== ERP29 Endoplasmic reticulum resident protein 29 in Gallus gallus ==

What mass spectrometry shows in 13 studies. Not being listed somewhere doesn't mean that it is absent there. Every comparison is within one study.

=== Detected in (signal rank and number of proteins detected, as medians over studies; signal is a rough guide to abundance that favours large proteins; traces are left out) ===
• midbrain | no. 260 of 5800 (1 study)
• embryonic fibroblasts | no. 200 of 2300 (1 study)
• chondrogenic micromass culture | no. 330 of 5900 (1 study)
• liver | no. 260 of 3300 (2 studies, 140 to 380)
• brain | no. 460 of 6300 (1 study)
• DF-1 cells (Gallus gallus with Infectious bursal disease virus) | no. 460 of 2900 (1 study)
• DF-1 cells | no. 490 of 2800 (1 study)
• DT40 cells | no. 840 of 5100 (2 studies, 500 to 1200)
• bursa of Fabricius (Gallus gallus with Reticuloendotheliosis virus) | no. 930 of 5600 (1 study)
• upper beak epithelium | no. 480 of 1500 (1 study)
• skeletal muscle | no. 570 of 1000 (1 study)
• egg tooth | no. 790 of 1400 (1 study)

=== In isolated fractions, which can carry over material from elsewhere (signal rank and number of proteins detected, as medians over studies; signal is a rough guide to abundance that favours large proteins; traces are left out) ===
• pectoralis major muscle, sarcoplasmic reticulum | no. 420 of 1700 (1 study)

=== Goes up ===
• chondrogenic micromass cultures from chicken embryonic limb bud chondroprogenitor cells | day 15 vs day 1 of chondrogenic culture | 2.6-fold (n=3)
• chondrogenic micromass cultures from chicken embryonic limb bud chondroprogenitor cells | day 6 vs day 1 of chondrogenic culture | 2.5-fold (n=3)

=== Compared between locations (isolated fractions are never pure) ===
• Gallus gallus | egg tooth vs upper beak epithelium | 3.2-fold lower (n=3)
• Gallus gallus embryo cells | migrasomes (collagen) vs cell body | 2.6-fold higher (n=3)
• Gallus gallus embryo cells | migrasomes (trypsin) vs cell body | 2.6-fold higher (n=2)